Tc00.1047053503899.110 (Glutathione peroxidase) in Trypanosoma cruzi

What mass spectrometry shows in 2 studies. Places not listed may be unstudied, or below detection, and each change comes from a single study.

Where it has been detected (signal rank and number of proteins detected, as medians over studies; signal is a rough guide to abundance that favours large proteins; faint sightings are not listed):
• trypomastigotes; no. 390 of 3400 (1 study)
• epimastigotes; no. 660 of 7500 (1 study)
• amastigotes; no. 990 of 4700 (1 study)
• cultured cells; no. 1000 of 1900 (1 study)